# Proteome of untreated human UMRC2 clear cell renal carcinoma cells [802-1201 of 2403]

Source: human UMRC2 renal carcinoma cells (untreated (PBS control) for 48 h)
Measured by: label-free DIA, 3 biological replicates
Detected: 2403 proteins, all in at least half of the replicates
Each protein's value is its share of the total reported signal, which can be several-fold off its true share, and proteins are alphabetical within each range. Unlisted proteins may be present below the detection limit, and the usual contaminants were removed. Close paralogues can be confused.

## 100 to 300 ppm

| gene name | name |
| --- | --- |
| ABCB6 | ATP-binding cassette sub-family B member 6 |
| ABCE1 | ATP-binding cassette sub-family E member 1 |
| ACAD9 | Complex I assembly factor ACAD9, mitochondrial |
| ACOT9 | Acyl-coenzyme A thioesterase 9, mitochondrial |
| ACP1 | Low molecular weight phosphotyrosine protein phosphatase |
| ACSL1 | Long-chain-fatty-acid--CoA ligase 1 |
| ACTR1A | Alpha-centractin |
| ACY1 | Aminoacylase-1 |
| ADPRS | ADP-ribosylhydrolase ARH3 |
| ADSL | Adenylosuccinate lyase |
| AGPS | Alkyldihydroxyacetonephosphate synthase, peroxisomal |
| AHCYL1 | S-adenosylhomocysteine hydrolase-like protein 1 |
| AHSA1 | Activator of 90 kDa heat shock protein ATPase homolog 1 |
| AIMP2 | Aminoacyl tRNA synthase complex-interacting multifunctional protein 2 |
| AK2 | Adenylate kinase 2, mitochondrial |
| ALCAM | CD166 antigen |
| ANXA11 | Annexin A11 |
| AP1G1 | AP-1 complex subunit gamma-1 |
| AP1M1 | AP-1 complex subunit mu-1 |
| AP2A1 | AP-2 complex subunit alpha-1 |
| AP2B1 | AP-2 complex subunit beta |
| AP2M1 | AP-2 complex subunit mu |
| AP3D1 | AP-3 complex subunit delta-1 |
| APMAP | Adipocyte plasma membrane-associated protein |
| APOL2 | Apolipoprotein L2 |
| ARF4 | ADP-ribosylation factor 4 |
| ARF6 | ADP-ribosylation factor 6 |
| ARHGAP1 | Rho GTPase-activating protein 1 |
| ARL6IP5 | PRA1 family protein 3 |
| ARL8B | ADP-ribosylation factor-like protein 8B |
| ARPC1B | Actin-related protein 2/3 complex subunit 1B |
| ARPC5 | Actin-related protein 2/3 complex subunit 5 |
| ARPC5L | Actin-related protein 2/3 complex subunit 5-like protein |
| ASAH1 | Acid ceramidase |
| ATP5PB | ATP synthase peripheral stalk subunit b, mitochondrial |
| ATP6V0A1 | V-type proton ATPase 116 kDa subunit a 1 |
| ATP6V1E1 | V-type proton ATPase subunit E 1 |
| ATXN10 | Ataxin-10 |
| BAX | Apoptosis regulator BAX |
| CALU | Calumenin |
| CAPN2 | Calpain-2 catalytic subunit |
| CAPNS1 | Calpain small subunit 1 |
| CAPRIN1 | Caprin-1 |
| CARS1 | Cysteine--tRNA ligase, cytoplasmic |
| CAST | Calpastatin |
| CBR3 | Carbonyl reductase [NADPH] 3 |
| CBX3 | Chromobox protein homolog 3 |
| CD2AP | CD2-associated protein |
| CDC42 | Cell division control protein 42 homolog |
| CDK1 | Cyclin-dependent kinase 1 |
| CDV3 | Protein CDV3 homolog |
| CERS2 | Ceramide synthase 2 |
| CHD4 | Chromodomain-helicase-DNA-binding protein 4 |
| CHORDC1 | Cysteine and histidine-rich domain-containing protein 1 |
| CKAP4 | Cytoskeleton-associated protein 4 |
| CKAP5 | Cytoskeleton-associated protein 5 |
| CLPX | ATP-dependent clpX-like chaperone, mitochondrial |
| CNOT1 | CCR4-NOT transcription complex subunit 1 |
| CNPY2 | Protein canopy homolog 2 |
| COASY | Bifunctional coenzyme A synthase |
| COX20 | Cytochrome c oxidase assembly protein COX20, mitochondrial |
| COX5A | Cytochrome c oxidase subunit 5A, mitochondrial |
| CPOX | Oxygen-dependent coproporphyrinogen-III oxidase, mitochondrial |
| CPSF6 | Cleavage and polyadenylation specificity factor subunit 6 |
| CRIP2 | Cysteine-rich protein 2 |
| CSNK2A1 | Casein kinase II subunit alpha |
| CTNNA1 | Catenin alpha-1 |
| CUL3 | Cullin-3 |
| CYFIP1 | Cytoplasmic FMR1-interacting protein 1 |
| DBNL | Drebrin-like protein |
| DCTN2 | Dynactin subunit 2 |
| DDX18 | ATP-dependent RNA helicase DDX18 |
| DDX39A | ATP-dependent RNA helicase DDX39A |
| DDX46 | Probable ATP-dependent RNA helicase DDX46 |
| DERL1 | Derlin-1 |
| DNAJA2 | DnaJ homolog subfamily A member 2 |
| DNAJB11 | DnaJ homolog subfamily B member 11 |
| DNAJC7 | DnaJ homolog subfamily C member 7 |
| DNPEP | Aspartyl aminopeptidase |
| DPP3 | Dipeptidyl peptidase 3 |
| DSTN | Destrin |
| DYNLL1 | Dynein light chain 1, cytoplasmic |
| EDC4 | Enhancer of mRNA-decapping protein 4 |
| EEA1 | Early endosome antigen 1 |
| EEF1E1 | Eukaryotic translation elongation factor 1 epsilon-1 |
| EFHD2 | EF-hand domain-containing protein D2 |
| EIF3I | Eukaryotic translation initiation factor 3 subunit I |
| EIF3M | Eukaryotic translation initiation factor 3 subunit M |
| EIF5B | Eukaryotic translation initiation factor 5B |
| EMG1 | Ribosomal RNA small subunit methyltransferase NEP1 |
| EPB41L2 | Band 4.1-like protein 2 |
| EPS8 | Epidermal growth factor receptor kinase substrate 8 |
| EPS8L2 | Epidermal growth factor receptor kinase substrate 8-like protein 2 |
| FAM120A | Constitutive coactivator of PPAR-gamma-like protein 1 |
| FDPS | Farnesyl pyrophosphate synthase |
| FEN1 | Flap endonuclease 1 |
| FUBP3 | Far upstream element-binding protein 3 |
| FXR1 | RNA-binding protein FXR1 |
| GAPVD1 | GTPase-activating protein and VPS9 domain-containing protein 1 |
| GDI1 | Rab GDP dissociation inhibitor alpha |
| GGT1 | Glutathione hydrolase 1 proenzyme |
| GPS1 | COP9 signalosome complex subunit 1 |
| GPT2 | Alanine aminotransferase 2 |
| GRPEL1 | GrpE protein homolog 1, mitochondrial |
| GRSF1 | G-rich sequence factor 1 |
| GSPT1 | Eukaryotic peptide chain release factor GTP-binding subunit ERF3A |
| GSS | Glutathione synthetase |
| GSTK1 | Glutathione S-transferase kappa 1 |
| HACD3 | Very-long-chain (3R)-3-hydroxyacyl-CoA dehydratase 3 |
| HARS2 | Histidine--tRNA ligase, mitochondrial |
| HAT1 | Histone acetyltransferase type B catalytic subunit |
| HDGF | Hepatoma-derived growth factor |
| HIBADH | 3-hydroxyisobutyrate dehydrogenase, mitochondrial |
| HMGB1 | High mobility group protein B1 |
| HMGB3 | High mobility group protein B3 |
| HNRNPH3 | Heterogeneous nuclear ribonucleoprotein H3 |
| HNRNPUL1 | Heterogeneous nuclear ribonucleoprotein U-like protein 1 |
| HNRNPUL2 | Heterogeneous nuclear ribonucleoprotein U-like protein 2 |
| IDH2 | Isocitrate dehydrogenase [NADP], mitochondrial |
| IMPA1 | Inositol monophosphatase 1 |
| KDM3B | Lysine-specific demethylase 3B |
| KHDRBS1 | KH domain-containing, RNA-binding, signal transduction-associated protein 1 |
| KIF1A | Kinesin-like protein KIF1A |
| KIF5B | Kinesin-1 heavy chain |
| LARP1 | La-related protein 1 |
| LETM1 | Mitochondrial proton/calcium exchanger protein |
| LMNB2 | Lamin-B2 |
| LNPEP | Leucyl-cystinyl aminopeptidase |
| LUC7L2 | Putative RNA-binding protein Luc7-like 2 |
| M6PR | Cation-dependent mannose-6-phosphate receptor |
| MACF1 | Microtubule-actin cross-linking factor 1, isoforms 1/2/3/4/5 |
| MAGOH/MAGOHB | Protein mago nashi homolog |
| MAP2K1 | Dual specificity mitogen-activated protein kinase kinase 1 |
| MAPRE1 | Microtubule-associated protein RP/EB family member 1 |
| MAT2B | Methionine adenosyltransferase 2 subunit beta |
| MCCC1 | Methylcrotonoyl-CoA carboxylase subunit alpha, mitochondrial |
| MCCC2 | Methylcrotonoyl-CoA carboxylase beta chain, mitochondrial |
| MCTS1 | Malignant T-cell-amplified sequence 1 |
| MGLL | Monoglyceride lipase |
| MGST3 | Glutathione S-transferase 3, mitochondrial |
| MRE11 | Double-strand break repair protein MRE11 |
| MRPL37 | Large ribosomal subunit protein mL37 |
| MRPS23 | Small ribosomal subunit protein mS23 |
| MRRF | Ribosome-recycling factor, mitochondrial |
| MSH2 | DNA mismatch repair protein Msh2 |
| MTAP | S-methyl-5'-thioadenosine phosphorylase |
| MTCH2 | Mitochondrial carrier homolog 2 |
| MTHFD2 | Bifunctional methylenetetrahydrofolate dehydrogenase/cyclohydrolase, mitochondrial |
| MYEF2 | Myelin expression factor 2 |
| MYOF | Myoferlin |
| NAE1 | NEDD8-activating enzyme E1 regulatory subunit |
| NANS | N-acetylneuraminate-9-phosphate synthase |
| NAP1L4 | Nucleosome assembly protein 1-like 4 |
| NCBP1 | Nuclear cap-binding protein subunit 1 |
| NCKAP1 | Nck-associated protein 1 |
| NDUFA9 | NADH dehydrogenase [ubiquinone] 1 alpha subcomplex subunit 9, mitochondrial |
| NDUFS2 | NADH dehydrogenase [ubiquinone] iron-sulfur protein 2, mitochondrial |
| NDUFS3 | NADH dehydrogenase [ubiquinone] iron-sulfur protein 3, mitochondrial |
| NDUFV1 | NADH dehydrogenase [ubiquinone] flavoprotein 1, mitochondrial |
| NDUFV2 | NADH dehydrogenase [ubiquinone] flavoprotein 2, mitochondrial |
| NIBAN2 | Protein Niban 2 |
| NME2 | Nucleoside diphosphate kinase B |
| NMT1 | Glycylpeptide N-tetradecanoyltransferase 1 |
| NOP56 | Nucleolar protein 56 |
| NPLOC4 | Nuclear protein localization protein 4 homolog |
| NSF | Vesicle-fusing ATPase |
| NSFL1C | NSFL1 cofactor p47 |
| NUDT5 | ADP-sugar pyrophosphatase |
| NUMA1 | Nuclear mitotic apparatus protein 1 |
| NUP155 | Nuclear pore complex protein Nup155 |
| NUP205 | Nuclear pore complex protein Nup205 |
| NUP214 | Nuclear pore complex protein Nup214 |
| NUP93 | Nuclear pore complex protein Nup93 |
| OTUB1 | Ubiquitin thioesterase OTUB1 |
| PAFAH1B2 | Platelet-activating factor acetylhydrolase IB subunit alpha2 |
| PCBD1 | Pterin-4-alpha-carbinolamine dehydratase |
| PCMT1 | Protein-L-isoaspartate(D-aspartate) O-methyltransferase |
| PCYOX1 | Prenylcysteine oxidase 1 |
| PDCD10 | Programmed cell death protein 10 |
| PDCD11 | Protein RRP5 homolog |
| PDK1 | [Pyruvate dehydrogenase (acetyl-transferring)] kinase isozyme 1, mitochondrial |
| PDLIM5 | PDZ and LIM domain protein 5 |
| PDXK | Pyridoxal kinase |
| PFDN2 | Prefoldin subunit 2 |
| PFN2 | Profilin-2 |
| PGP | Glycerol-3-phosphate phosphatase |
| PMPCB | Mitochondrial-processing peptidase subunit beta |
| POLDIP2 | Polymerase delta-interacting protein 2 |
| PPA2 | Inorganic pyrophosphatase 2, mitochondrial |
| PPAT | Amidophosphoribosyltransferase |
| PPM1G | Protein phosphatase 1G |
| PRMT5 | Protein arginine N-methyltransferase 5 |
| PRPF19 | Pre-mRNA-processing factor 19 |
| PSMD12 | 26S proteasome non-ATPase regulatory subunit 12 |
| PSMD4 | 26S proteasome non-ATPase regulatory subunit 4 |
| PSMD6 | 26S proteasome non-ATPase regulatory subunit 6 |
| PSMD7 | 26S proteasome non-ATPase regulatory subunit 7 |
| PSMD9 | 26S proteasome non-ATPase regulatory subunit 9 |
| PSME3 | Proteasome activator complex subunit 3 |
| PTMA | Prothymosin alpha |
| PTPRF | Receptor-type tyrosine-protein phosphatase F |
| PYGM | Glycogen phosphorylase, muscle form |
| RAB10 | Ras-related protein Rab-10 |
| RAB21 | Ras-related protein Rab-21 |
| RABL3 | Rab-like protein 3 |
| RAD50 | DNA repair protein RAD50 |
| RANGAP1 | Ran GTPase-activating protein 1 |
| RCC1 | Regulator of chromosome condensation |
| RFC4 | Replication factor C subunit 4 |
| RHEB | GTP-binding protein Rheb |
| RPL7L1 | Ribosomal protein uL30-like |
| RRM1 | Ribonucleoside-diphosphate reductase large subunit |
| SAE1 | SUMO-activating enzyme subunit 1 |
| SCCPDH | Saccharopine dehydrogenase-like oxidoreductase |
| SEC11A | Signal peptidase complex catalytic subunit SEC11A |
| SEC13 | Protein SEC13 homolog |
| SEC23A | Protein transport protein Sec23A |
| SEC24C | Protein transport protein Sec24C |
| SEPTIN9 | Septin-9 |
| SF1 | Splicing factor 1 |
| SGTA | Small glutamine-rich tetratricopeptide repeat-containing protein alpha |
| SKP1 | S-phase kinase-associated protein 1 |
| SLC25A11 | Mitochondrial 2-oxoglutarate/malate carrier protein |
| SLC7A5 | Large neutral amino acids transporter small subunit 1 |
| SLIRP | SRA stem-loop-interacting RNA-binding protein, mitochondrial |
| SMC2 | Structural maintenance of chromosomes protein 2 |
| SMC4 | Structural maintenance of chromosomes protein 4 |
| SNRPGP15/SNRPG | Putative small nuclear ribonucleoprotein G-like protein 15 |
| SNU13 | NHP2-like protein 1 |
| SNX1 | Sorting nexin-1 |
| SNX3 | Sorting nexin-3 |
| SNX5 | Sorting nexin-5 |
| SOD2 | Superoxide dismutase [Mn], mitochondrial |
| SPCS3 | Signal peptidase complex subunit 3 |
| SQOR | Sulfide:quinone oxidoreductase, mitochondrial |
| SRP14 | Signal recognition particle 14 kDa protein |
| SRP72 | Signal recognition particle subunit SRP72 |
| SRP9 | Signal recognition particle 9 kDa protein |
| SRRT | Serrate RNA effector molecule homolog |
| SSR1 | Translocon-associated protein subunit alpha |
| STAU1 | Double-stranded RNA-binding protein Staufen homolog 1 |
| STT3B | Dolichyl-diphosphooligosaccharide--protein glycosyltransferase subunit STT3B |
| STX7 | Syntaxin-7 |
| SUGT1 | Protein SGT1 homolog |
| SUMO2 | Small ubiquitin-related modifier 2 |
| TBCB | Tubulin-folding cofactor B |
| TECR | Very-long-chain enoyl-CoA reductase |
| TES | Testin |
| TFG | Protein TFG |
| TIMM50 | Mitochondrial import inner membrane translocase subunit TIM50 |
| TMEM33 | Transmembrane protein 33 |
| TMEM43 | Transmembrane protein 43 |
| TMOD3 | Tropomodulin-3 |
| TMT1B | Thiol S-methyltransferase TMT1B |
| TMX1 | Thioredoxin-related transmembrane protein 1 |
| TOP2A | DNA topoisomerase 2-alpha |
| TPD52L1 | Tumor protein D53 |
| TPD52L2 | Tumor protein D54 |
| TPM1 | Tropomyosin alpha-1 chain |
| TPR | Nucleoprotein TPR |
| TRA2B | Transformer-2 protein homolog beta |
| TRIM25 | E3 ubiquitin/ISG15 ligase TRIM25 |
| TRIP13 | Pachytene checkpoint protein 2 homolog |
| TRMT10C | tRNA methyltransferase 10 homolog C |
| TRMT112 | Multifunctional methyltransferase subunit TRM112-like protein |
| TSR1 | Pre-rRNA-processing protein TSR1 homolog |
| TTC1 | Tetratricopeptide repeat protein 1 |
| TWF1 | Twinfilin-1 |
| UBA2 | SUMO-activating enzyme subunit 2 |
| UBE2I | SUMO-conjugating enzyme UBC9 |
| UBE2O | (E3-independent) E2 ubiquitin-conjugating enzyme |
| UBR4 | E3 ubiquitin-protein ligase UBR4 |
| UCHL5 | Ubiquitin carboxyl-terminal hydrolase isozyme L5 |
| UGGT1 | UDP-glucose:glycoprotein glucosyltransferase 1 |
| UPF1 | Regulator of nonsense transcripts 1 |
| UROD | Uroporphyrinogen decarboxylase |
| USP10 | Ubiquitin carboxyl-terminal hydrolase 10 |
| USP9X | Ubiquitin carboxyl-terminal hydrolase 9X |
| XPO5 | Exportin-5 |
| XPO7 | Exportin-7 |
| XPOT | Exportin-T |
| YTHDF3 | YTH domain-containing family protein 3 |

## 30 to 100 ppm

| gene | protein |
| --- | --- |
| ABCD3 | ATP-binding cassette sub-family D member 3 |
| ACE2 | Angiotensin-converting enzyme 2 |
| ACOT7 | Cytosolic acyl coenzyme A thioester hydrolase |
| ACSL3 | Fatty acid CoA ligase Acsl3 |
| ACTL6A | Actin-like protein 6A |
| ALYREF | THO complex subunit 4 |
| ARL1 | ADP-ribosylation factor-like protein 1 |
| ATP5F1D | ATP synthase F(1) complex subunit delta, mitochondrial |
| ATXN2L | Ataxin-2-like protein |
| CA12 | Carbonic anhydrase 12 |
| CALD1 | Caldesmon |
| CALM1/CALM2/CALM3 | Calmodulin-1 |
| CAPZA2 | F-actin-capping protein subunit alpha-2 |
| CORO1B | Coronin-1B |
| CORO7 | Coronin-7 |
| CPT2 | Carnitine O-palmitoyltransferase 2, mitochondrial |
| CPVL | Probable serine carboxypeptidase CPVL |
| CYCS | Cytochrome c |
| DAP3 | Small ribosomal subunit protein mS29 |
| DAZAP1 | DAZ-associated protein 1 |
| DDX42 | ATP-dependent RNA helicase DDX42 |
| DHCR7 | 7-dehydrocholesterol reductase |
| DNAJA3 | DnaJ homolog subfamily A member 3, mitochondrial |
| DNM1 | Dynamin-1 |
| EBNA1BP2 | Probable rRNA-processing protein EBP2 |
| EDF1 | Endothelial differentiation-related factor 1 |
| EIF2A | Eukaryotic translation initiation factor 2A |
| EIF3J | Eukaryotic translation initiation factor 3 subunit J |
| EIF3K | Eukaryotic translation initiation factor 3 subunit K |
| EIF4B | Eukaryotic translation initiation factor 4B |
| EIF4E | Eukaryotic translation initiation factor 4E |
| EMC1 | ER membrane protein complex subunit 1 |
| EML4 | Echinoderm microtubule-associated protein-like 4 |
| FARSA | Phenylalanine--tRNA ligase alpha subunit |
| GALK2 | N-acetylgalactosamine kinase |
| GALM | Galactose mutarotase |
| GDF15 | Growth/differentiation factor 15 |
| GLG1 | Golgi apparatus protein 1 |
| GNL3 | Guanine nucleotide-binding protein-like 3 |
| GORASP2 | Golgi reassembly-stacking protein 2 |
| GRHPR | Glyoxylate reductase/hydroxypyruvate reductase |
| GYS1 | Glycogen [starch] synthase, muscle |
| H2BC11/H2BC17/H2BC3/… | Histone H2B type 1-J |
| HADH | Hydroxyacyl-coenzyme A dehydrogenase, mitochondrial |
| HDAC2 | Histone deacetylase 2 |
| HEXB | Beta-hexosaminidase subunit beta |
| HMGA1 | High mobility group protein HMG-I/HMG-Y |
| IKBIP | Inhibitor of nuclear factor kappa-B kinase-interacting protein |
| JPT2 | Jupiter microtubule associated homolog 2 |
| LBR | Delta(14)-sterol reductase LBR |
| LGALS3BP | Galectin-3-binding protein |
| LRRC47 | Leucine-rich repeat-containing protein 47 |
| MANF | Mesencephalic astrocyte-derived neurotrophic factor |
| MCAM | Cell surface glycoprotein MUC18 |
| MMUT | Methylmalonyl-CoA mutase, mitochondrial |
| MRPL22 | Large ribosomal subunit protein uL22m |
| MRPS2 | Small ribosomal subunit protein uS2m |
| MSH6 | DNA mismatch repair protein Msh6 |
| MYBBP1A | Myb-binding protein 1A |
| NAA15 | N-alpha-acetyltransferase 15, NatA auxiliary subunit |
| NAA50 | N-alpha-acetyltransferase 50 |
| NAMPT | Nicotinamide phosphoribosyltransferase |
| NCAPG | Condensin complex subunit 3 |
| NDUFS8 | NADH dehydrogenase [ubiquinone] iron-sulfur protein 8, mitochondrial |
| NEU1 | Sialidase-1 |
| NRAS | GTPase NRas |
| NT5C3A | Cytosolic 5'-nucleotidase 3A |
| NTPCR | Cancer-related nucleoside-triphosphatase |
| NUP43 | Nucleoporin Nup43 |
| OSBPL8 | Oxysterol-binding protein-related protein 8 |
| OXSR1 | Serine/threonine-protein kinase OSR1 |
| PDCD6 | Programmed cell death protein 6 |
| PPFIBP1 | Liprin-beta-1 |
| PPIH | Peptidyl-prolyl cis-trans isomerase H |
| PPP1R7 | Protein phosphatase 1 regulatory subunit 7 |
| PSMB7 | Proteasome subunit beta type-7 |
| PTER | N-acetyltaurine hydrolase |
| RAB35 | Ras-related protein Rab-35 |
| RANBP2 | E3 SUMO-protein ligase RanBP2 |
| RBM12 | RNA-binding protein 12 |
| RBM39 | RNA-binding protein 39 |
| RBM8A | RNA-binding protein 8A |
| RDH10 | Retinol dehydrogenase 10 |
| REEP5 | Receptor expression-enhancing protein 5 |
| RFC5 | Replication factor C subunit 5 |
| RHOA | Transforming protein RhoA |
| RHOT2 | Mitochondrial Rho GTPase 2 |
| RNMT | mRNA cap guanine-N(7) methyltransferase |
| RPL37A | Large ribosomal subunit protein eL43 |
| RRAGB/RRAGA | Ras-related GTP-binding protein B |
| SACM1L | Phosphatidylinositol-3-phosphatase SAC1 |
| SAFB | Scaffold attachment factor B1 |
| SAMM50 | Sorting and assembly machinery component 50 homolog |
| SCAMP3 | Secretory carrier-associated membrane protein 3 |
| SERBP1 | SERPINE1 mRNA-binding protein 1 |
| SLC16A3 | Monocarboxylate transporter 4 |
| SMARCA5 | SWI/SNF-related matrix-associated actin-dependent regulator of chromatin subfamily A member 5 |
| SRPRA | Signal recognition particle receptor subunit alpha |
| SRSF6 | Serine/arginine-rich splicing factor 6 |
| SUCLA2 | Succinate--CoA ligase [ADP-forming] subunit beta, mitochondrial |
| TARDBP | TAR DNA-binding protein 43 |
| TCAF1 | TRPM8 channel-associated factor 1 |
| TIMM44 | Mitochondrial import inner membrane translocase subunit TIM44 |
| TMCO1 | Calcium load-activated calcium channel |
| TMED9 | Transmembrane emp24 domain-containing protein 9 |
| TMPO | Lamina-associated polypeptide 2, isoform alpha |
| TP53BP1 | TP53-binding protein 1 |
| TSFM | Elongation factor Ts, mitochondrial |
| TSN | Translin |
| TTLL12 | Tubulin--tyrosine ligase-like protein 12 |
| TUBB3 | Tubulin beta-3 chain |
| TWF2 | Twinfilin-2 |
| U2AF1 | Splicing factor U2AF 35 kDa subunit |
| UBA3 | NEDD8-activating enzyme E1 catalytic subunit |
| UBAP2L | Ubiquitin-associated protein 2-like |
| UGT1A10 | UDP-glucuronosyltransferase 1A10 |
| VBP1 | Prefoldin subunit 3 |
| WDR77 | Methylosome protein WDR77 |